**Tmem69 Transmembrane protein 69, Mus musculus**

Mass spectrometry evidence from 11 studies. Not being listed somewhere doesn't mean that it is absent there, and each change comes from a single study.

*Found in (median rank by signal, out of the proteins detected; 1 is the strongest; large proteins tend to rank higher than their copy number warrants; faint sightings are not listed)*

brown adipose tissue | rank 2200 of 6000 (2 studies)
heart | rank 2900 of 5900 (4 studies, 1600 to 4200)
hypothalamus | rank 4200 of 7100 (2 studies, 3700 to 4700)
kidney | rank 4300 of 7000 (2 studies)
brain | rank 5000 of 7900 (2 studies, 4800 to 5100)
primary neurons | rank 6000 of 9200 (1 study)

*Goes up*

liver-specific Lonp1 knockout vs wild type, in liver of mice: 2.2× (n=3)
treadmill exercise training vs sedentary, both on a high-fat diet, in liver of mice: 1.6× (n=8)
cold (5 °C) vs thermoneutral (30 °C), 3 weeks, in subcutaneous white adipose tissue of male C57BL/6J mice: 3.3× (n=5)

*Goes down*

high-fat diet vs normal chow diet, in liver of mice: 1.8× (n=8)

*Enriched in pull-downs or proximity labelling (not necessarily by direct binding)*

PSD95 intrabody-TurboID vs control TurboID, in biotinylated proteins captured from hippocampal CA1 pyramidal neurons of mice: 2.4× (n=4)